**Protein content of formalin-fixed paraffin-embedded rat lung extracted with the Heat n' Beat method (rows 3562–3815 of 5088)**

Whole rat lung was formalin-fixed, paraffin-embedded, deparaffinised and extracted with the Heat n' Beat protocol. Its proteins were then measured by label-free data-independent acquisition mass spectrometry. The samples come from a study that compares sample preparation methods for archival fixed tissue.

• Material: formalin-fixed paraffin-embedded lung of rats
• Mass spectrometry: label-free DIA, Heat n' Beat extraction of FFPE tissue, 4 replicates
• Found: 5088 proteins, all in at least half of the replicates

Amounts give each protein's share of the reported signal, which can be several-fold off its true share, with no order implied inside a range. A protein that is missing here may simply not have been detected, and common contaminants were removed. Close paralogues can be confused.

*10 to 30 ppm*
• Angio-associated, migratory cell protein (Aamp) [G3V7V2]
• Cystic fibrosis transmembrane conductance regulator (Abcc4) [A0A8I5YBX7]
• Abl-interactor 2 (Abi2) [A0A8I5ZLD3]
• AC109542.1 [M0RBH0]
• Acyl-CoA thioesterase 13 (Acot13) [D3ZA93]
• Acyl-CoA synthetase short-chain family member 3, mitochondrial (Acss3) [A0A0G2K047]
• Acylphosphatase-2 (Acyp2) [P35745]
• Adhesion G protein-coupled receptor L2 (Adgrl2) [O88923]
• non-specific serine/threonine protein kinase (Akt1) [A0A8I5YBI2]
• Amphiphysin (Amph) [O08838]
• Amyloid beta A4 precursor protein-binding family B member 1-interacting protein (Apbb1ip) [D3ZDZ1]
• Apol11a [F1M512]
• ADP-ribosylation factor-like protein 1 (Arl1) [P61212]
• LisH domain-containing protein ARMC9 (Armc9) [A1A5P5]
• Arsenite methyltransferase (As3mt) [Q8VHT6]
• Activating signal cointegrator 1 complex subunit 1 (Ascc1) [A0A8I5ZMZ0]
• Phospholipid-transporting ATPase (Atp11a) [A0A0G2K8V1]
• BAG family molecular chaperone regulator 1 (Bag1) [B0K019]
• BAG family molecular chaperone regulator 2 (Bag2) [B0BN74]
• Biogenesis of lysosomal organelles complex 1 subunit 4 (Bloc1s4) [G3V6R9]
• BLOC-1-related complex subunit 6 (Borcs6) [Q66H43]
• Borcs7 [A0A8I5ZM67]
• non-specific serine/threonine protein kinase (Braf) [A0A8I6ADL5]
• Butyrophilin like 10 (Btnl10) [D3Z841]
• eIF5-mimic protein 1 (Bzw2) [Q9WTT7]
• Capping protein regulator and myosin 1 linker 1 (Carmil1) [A0A0G2JXG7]
• Caspase-3 (Casp3) [P55213]
• Casq2 [A0A8I6A994]
• Coiled-coil domain-containing protein 90B, mitochondrial (Ccdc90b) [Q4V897]
• Parafibromin (Cdc73) [Q4V8C8]
• Cyclin-dependent kinase 2 (Cdk2) [Q63699]
• Centrosomal protein 290 (Cep290) [A0A0G2K715]
• Centrosomal protein 43 (Cep43) [Q4V7C1]
• Cytoplasmic linker associated protein 1 (Clasp1) [A0A1B0GWM1]
• ATP-dependent clpX-like chaperone, mitochondrial (Clpx) [Q5U2U0]
• Clustered mitochondria protein homolog (Cluh) [A0A0U1RRV5]
• Citramalyl-CoA lyase, mitochondrial (Clybl) [Q5I0K3]
• Carboxymethylenebutenolidase homolog (Cmbl) [Q7TP52]
• Cnot7 [B3DMA5]
• Cytochrome c oxidase assembly factor 3 (Coa3) [D3Z9I1]
• Conserved oligomeric Golgi complex subunit 3 (Cog3) [A0A8I6ABS2]
• Conserved oligomeric Golgi complex subunit 5 (Cog5) [A0A0G2K9P5]
• Conserved oligomeric Golgi complex subunit 6 (Cog6) [Q68FP9]
• Ubiquinone biosynthesis protein COQ9, mitochondrial (Coq9) [Q68FT1]
• Cleavage and polyadenylation specific factor 1 (Cpsf1) [A0A0G2JYV2]
• Cleavage stimulation factor subunit 1 (Cstf1) [Q5BJQ6]
• CTTNBP2 N-terminal like (Cttnbp2nl) [D4A8X8]
• Cul4a [F7FNG5]
• Homeobox protein cut-like 1 (Cux1) [P53565]
• CWF19-like protein 1 (Cwf19l1) [D3Z863]
• Cytochrome P450 20A1 (Cyp20a1) [Q6P7D4]
• Cytochrome P450 2F2 (Cyp2f2) [O35293]
• unspecific monooxygenase (Cyp2t1) [A0A0G2K2P4]
• D-2-hydroxyglutarate dehydrogenase, mitochondrial (D2hgdh) [P84850]
• Dcaf7 [B2RZ68]
• O-acyltransferase (Dgat1) [A0A8I6AI97]
• D-glutamate cyclase (Dglucy) [A0A8I5ZU77]
• Dehydrogenase/reductase SDR family member 4 (Dhrs4) [Q8VID1]
• DnaJ homolog subfamily C member 10 (Dnajc10) [Q498R3]
• Cytoplasmic dynein 2 heavy chain 1 (Dync2h1) [D3ZBB8]
• EH domain binding protein 1-like 1 (Ehbp1l1) [A0A0G2K6R8]
• Eukaryotic translation initiation factor 4C (Eif1ax) [A0A8I6A8I7]
• ENSRNOG00000065518 [A0A8I6ASH7]
• EGF domain-specific O-linked N-acetylglucosamine transferase (Eogt) [Q5NDL0]
• Exoc3l4 [B2GUV9]
• Exosome component 5 (Exosc5) [F1LSX7]
• Exosome complex component RRP45 (Exosc9) [Q4QR75]
• 40-kDa huntingtin-associated protein (F8a1) [M0RDU0]
• Fatty acid desaturase 3 (Fads3) [Q8K1P9]
• Focadhesin (Focad) [A0A8I6AQM8]
• FRAS1 related extracellular matrix 2 (Frem2) [D3ZG74]
• FRY like transcription coactivator (Fryl) [D3ZQY4]
• Frataxin, mitochondrial (Fxn) [M0RAK4]
• Vitamin K-dependent gamma-carboxylase (Ggcx) [O88496]
• Glia maturation factor gamma (Gmfg) [Q80T18]
• Golgi membrane protein 1 (Golm1) [A0A8I5ZPY1]
• G-rich sequence factor 1 (Grsf1) [A0A0G2JTY6]
• Hdac7 [A0A0G2K6B1]
• Haloacid dehalogenase-like hydrolase domain-containing 5 (Hdhd5) [A0A8I6A520]
• HIG1 hypoxia inducible domain family, member 2A (Higd2a) [B2GV65]
• Isopentenyl-diphosphate Delta-isomerase 1 (Idi1) [O35760]
• Insulin-like growth factor 2 mRNA binding protein 3 (Igf2bp3) [A0A0G2K0Y2]
• Inpp1 [Q5RJK6]
• Interferon regulatory factor 2 binding protein 2 (Irf2bp2) [A0A8I5ZR43]
• Probable E3 ubiquitin-protein ligase IRF2BPL (Irf2bpl) [Q5EIC4]
• Iron-sulfur cluster assembly enzyme ISCU (Iscu) [B2RZ79]
• Integral membrane protein 2B (Itm2b) [Q5XIE8]
• Intersectin-1 (Itsn1) [Q9WVE9]
• Kinesin-like protein (Kif3a) [A0A0G2JUD6]
• Kynurenine--oxoglutarate transaminase 1 (Kyat1) [A0A8I6AEE2]
• Lnpk [A0A8I6AVM8]
• Leucine-rich alpha-2-glycoprotein 1 (Lrg1) [M0R8H5]
• Leucine-rich repeat-containing protein 46 (Lrrc46) [Q6AXZ2]
• Leucine rich repeat containing 58 (Lrrc58) [D3ZWP8]
• Mab-21 like 4 (Mab21l4) [B1WC80]
• Dual specificity mitogen-activated protein kinase kinase 4 (Map2k4) [Q4KSH6]
• DNA replication licensing factor MCM6 (Mcm6) [A0A8I6A784]
• Melanoma inhibitory activity protein 2 (Mia2) [A0A8I5ZSK4]
• Target of rapamycin complex subunit LST8 (Mlst8) [A0A8I5ZL90]
• MAGUK p55 subfamily member 7 (Mpp7) [Q5U2Y3]
• Double-strand break repair protein MRE11 (Mre11) [Q9JIM0]
• Large ribosomal subunit protein uL2m (Mrpl2) [Q498T4]
• Large ribosomal subunit protein mL40 (Mrpl40) [P83565]
• Mrpl44 [Q4G067]
• Mrps9 [B0BN68]
• Myocardin related transcription factor B (Mrtfb) [A0A8I6A614]
• Msrb3 [A0A8I6A7J1]
• Mitochondrial carrier homolog 1 (Mtch1) [A0A1W2Q6G8]
• Metaxin-1 (Mtx1) [A0A0G2JU49]
• Myosin-binding protein C, cardiac-type (Mybpc3) [P56741]
• Alpha-N-acetylglucosaminidase (Naglu) [D3ZZL3]
• Neurocalcin-delta (Ncald) [Q5PQN0]
• Nuclear cap-binding protein subunit 1 (Ncbp1) [Q56A27]
• NADH dehydrogenase [ubiquinone] 1 beta subcomplex subunit 3 (Ndufb3) [A0A8I5Y9A4]
• tRNA (cytosine(34)-C(5))-methyltransferase (Nsun2) [D4A3S8]
• NEDD8 ultimate buster 1 (Nub1) [A0A8I5Y4X4]
• Nucleoporin 160 (Nup160) [A0A8I5ZXX5]
• Nucleoporin 214 (Nup214) [D4ACK1]
• 2'-5'-oligoadenylate synthase-like protein 1 (Oasl) [G3V645]
• Optineurin (Optn) [Q8R5M4]
• Oxysterol-binding protein (Osbpl11) [A0A8I6A240]
• ubiquitinyl hydrolase 1 (Otud6b) [A0A1W2Q6D9]
• non-specific serine/threonine protein kinase (Pak4) [B5DF62]
• Protein associated with LIN7 2, MAGUK p55 family member (Pals2) [A0A0G2K4N7]
• Pro-apoptotic WT1 regulator (Pawr) [A0A8I6A135]
• Pericentriolar material 1 (Pcm1) [A0A8I5ZUW5]
• Pdk3 [B5DFI9]
• Pin4 [A0A8I6GKI8]
• Phosphatidylinositol 5-phosphate 4-kinase type-2 gamma (Pip4k2c) [O88370]
• PITH domain-containing protein 1 (Pithd1) [A0A8I6AJ04]
• Presequence protease, mitochondrial (Pitrm1) [A0A0G2K6D5]
• Plakophilin-2 (Pkp2) [F1M7L9]
• Pleckstrin homology domain containing A2 (Plekha2) [A0A8I5ZTX1]
• Plasminogen receptor (KT) (Plgrkt) [D4ACN8]
• DNA-directed RNA polymerases I, II, and III subunit RPABC3 (Polr2h) [G3V678]
• PPFIA binding protein 1 (Ppfibp1) [A0A8I6AGP2]
• Protein phosphatase 1 regulatory subunit 14B (Ppp1r14b) [Q8K3F3]
• Serine/threonine-protein phosphatase 2A 65 kDa regulatory subunit A beta isoform (Ppp2r1b) [Q4QQT4]
• DNA primase large subunit (Prim2) [O89044]
• 5'-AMP-activated protein kinase catalytic subunit alpha-2 (Prkaa2) [Q09137]
• 5'-AMP-activated protein kinase subunit gamma-1 (Prkag1) [P80385]
• Protein kinase C zeta type (Prkcz) [P09217]
• Pre-mRNA-processing factor 40 homolog B (Prpf40b) [A0A8I5ZQT3]
• Phosphoserine phosphatase (Psph) [Q5M819]
• Pycr3 [A0A8I5ZWY7]
• RAB3 GTPase activating non-catalytic protein subunit 2 (Rab3gap2) [F1LMT8]
• Rap associating with DIL domain (Radil) [A0A8I5ZWZ1]
• Ral GTPase activating protein non-catalytic subunit beta (Ralgapb) [A0A0G2K0K8]
• Splicing factor 45 (Rbm17) [Q6AY02]
• Retinol dehydrogenase 14 (Rdh14) [D3ZUY0]
• Rnf20 [A0A8I6A812]
• RNA polymerase II-associated protein 3 (Rpap3) [Q68FQ7]
• Regulation of nuclear pre-mRNA domain containing 2 (Rprd2) [A0A8I5ZS80]
• SEL1L adaptor subunit of SYVN1 ubiquitin ligase (Sel1l) [A0A8I6AE21]
• Sephs2 [A1A5S4]
• Gamma-sarcoglycan (Sgcg) [Q5XID6]
• Paired amphipathic helix protein Sin3a (Sin3a) [D3ZBP2]
• Slc2a3 [A0A0G2JSJ3]
• Proton-coupled zinc antiporter SLC30A9, mitochondrial (Slc30a9) [A0A8I5ZUD8]
• Sodium-dependent phosphate transport protein 2B (Slc34a2) [Q9JJ09]
• Anion exchange protein 2 (Slc4a2) [P23347]
• SWI/SNF related, matrix associated, actin dependent regulator of chromatin, subfamily a, member 2 (Smarca2) [A0A8I6ARN7]
• Survival of motor neuron-related-splicing factor 30 (Smndc1) [Q4QQU6]
• Spa17 [Q9Z1K2]
• Spastin (Spast) [A0A8L2QK18]
• Spermatogenesis associated, serine-rich 2 (Spats2) [A0A8I6AE83]
• SRSF protein kinase 1 (Srpk1) [Q4KLN3]
• STAM-binding protein (Stambp) [Q8R424]
• Signal transducer and activator of transcription (Stat6) [A0A0G2K2M3]
• Double-stranded RNA-binding protein Staufen homolog 1 (Stau1) [Q9ET50]
• STE20/SPS1-related proline-alanine-rich protein kinase (Stk39) [O88506]
• CST complex subunit STN1 (Stn1) [Q6AYD2]
• Steryl-sulfatase (Sts) [P15589]
• Transcription elongation factor SPT6 (Supt6h) [A0A0G2K0J0]
• Synaptogyrin-2 (Syngr2) [O54980]
• TBC1 domain family, member 10a (Tbc1d10a) [F7EVS3]
• Tubulin-specific chaperone E (Tbce) [Q5FVQ9]
• Transducin beta-like protein 3 (Tbl3) [Q5U2W5]
• Transcription factor A, mitochondrial (Tfam) [Q91ZW1]
• THO complex subunit 2 (Thoc2) [A0A0G2K8V3]
• Mitochondrial import inner membrane translocase subunit Tim10 (Timm10) [P62074]
• Transmembrane 9 superfamily member 1 (Tm9sf1) [Q66HF2]
• Transportin 3 (Tnpo3) [A0A8I6G251]
• Thiopurine S-methyltransferase (Tpmt) [Q9Z0T0]
• Trafficking protein particle complex subunit 12 (Trappc12) [D3ZE49]
• Trafficking protein particle complex subunit 13 (Trappc13) [Q5M887]
• Tripartite motif-containing 5 (Trim5) [Q6AYT1]
• Tripartite motif-containing protein 72 (Trim72) [A0JPQ4]
• E3 ubiquitin-protein ligase (Trip12) [A0A8I6AHN4]
• Trans-Golgi network integral membrane protein TGN38 (Ttgn1) [P19814]
• UBX domain protein 6 (Ubxn6) [A0A0G2K012]
• Ubiquitin carboxyl-terminal hydrolase 11 (Usp11) [Q5D006]
• Ubiquitin carboxyl-terminal hydrolase 19 (Usp19) [Q6J1Y9]
• VPS35 endosomal protein-sorting factor-like (Vps35l) [Q5XI83]
• WD repeat-containing protein 81 (Wdr81) [D4A929]
• WD repeat domain phosphoinositide-interacting protein 2 (Wipi2) [Q6AY57]
• Pre-mRNA-splicing regulator WTAP (Wtap) [A0A8I5XW36]
• Xylulose kinase (Xylb) [Q3MIF4]
• Zinc finger protein 91 (Zfp91) [A0A8I6AEZ3]

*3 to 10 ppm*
• Abcb1a [A0A8I5ZY39]
• Alpha-methylacyl-CoA racemase (Amacr) [P70473]
• MICOS complex subunit (Apoo) [A0A8I6A768]
• ADP-ribosylation factor-like protein 2-binding protein (Arl2bp) [Q4V8C5]
• Armadillo repeat-containing protein 8 (Armc8) [F1M943]
• Lys-63-specific deubiquitinase BRCC36 (Brcc3) [B2RYM5]
• Cullin-associated NEDD8-dissociated protein 2 (Cand2) [Q9R0L4]
• Choline/ethanolamine kinase (Chkb) [O54783]
• Dual specificity protein kinase CLK3 (Clk3) [Q63117]
• Carnitine O-acetyltransferase (Crat) [Q704S8]
• Cytochrome P450 2D26 (Cyp2d26) [P10634]
• DENN domain containing 4C (Dennd4c) [A0A0G2K089]
• DmX-like protein 1 (Dmxl1) [A0A8I5ZU67]
• DnaJ homolog subfamily C member 2 (Dnajc2) [Q7TQ20]
• Dtd2 [B0K034]
• tRNA-dihydrouridine(47) synthase [NAD(P)(+)]-like (Dus3l) [Q3KRC5]
• Selenocysteine-specific elongation factor (Eefsec) [A0A8I6AN39]
• Ig-like domain-containing protein (ENSRNOG00000066380) [A0A0G2K828]
• FAS-associated death domain protein (Fadd) [Q8R2E7]
• Bis(5'-adenosyl)-triphosphatase (Fhit) [Q9JIX3]
• Four and a half LIM domains protein 2 (Fhl2) [O35115]
• Lysosomal alpha-glucosidase (Gaa) [Q6P7A9]
• Gatad2b [A0A8I6AFB3]
• Guanylate binding protein 5 (Gbp5) [F1M9F6]
• Gpaa1 [A0A8I5ZZA0]
• HEAT repeat containing 5A (Heatr5a) [F1LSK5]
• Intraflagellar transport 74 (Ift74) [Q5XIR2]
• Phosphatidylinositol 3,4,5-trisphosphate 5-phosphatase 2 (Inppl1) [Q9WVR3]
• mitogen-activated protein kinase kinase (Map2k6) [Q925D6]
• Male-enhanced antigen 1 (Mea1) [Q5FVH7]
• Large ribosomal subunit protein uL24m (Mrpl24) [Q66H47]
• Mrps28 [A0A0G2K8L9]
• Metastasis-associated protein MTA1 (Mta1) [Q62599]
• Nucleoporin 205 (Nup205) [A0A8I5ZJ67]
• Nuclear pore complex protein Nup50 (Nup50) [O08587]
• Phosphorylase b kinase regulatory subunit (Phkb) [A0A8J8YFM3]
• DNA polymerase beta (Polb) [P06766]
• Protein phosphatase 4, regulatory subunit 2 (Ppp4r2) [D4A8H5]
• Pyrroline-5-carboxylate reductase 2 (Pycr2) [Q6AY23]
• Rab11 family-interacting protein 1 (Rab11fip1) [A0A0G2JYK2]
• Rab GTPase-binding effector protein 1 (Rabep1) [O35550]
• RILP-like protein 1 (Rilpl1) [D3ZUQ0]
• RAB7A interacting MON1-CCZ1 complex subunit 1 (Rimoc1) [A0A0G2JVL5]
• ribonucleoside-diphosphate reductase (Rrm2b) [A0A8I6ACU7]
• Protein S100-A1 (S100a1) [P35467]
• SET binding factor 1 (Sbf1) [A0A8I6AD51]
• SH3 domain and tetratricopeptide repeats 1 (Sh3tc1) [A0A8I5ZL28]
• Single Ig IL-1-related receptor (Sigirr) [Q4V892]
• SNARE-associated protein Snapin (Snapin) [P60192]
• Splicing regulatory glutamic acid and lysine rich protein 1 (Srek1) [A0A8I6A4G5]
• Treacle ribosome biogenesis factor 1 (Tcof1) [A0A8I6A9F9]
• Trappc9 [A0A8I6AL85]
• Uridine-cytidine kinase (Uck1) [B5DF24]
• Vir like m6A methyltransferase associated (Virma) [A0A8I5ZMM7]
• Ribosome biogenesis protein WDR12 (Wdr12) [P61480]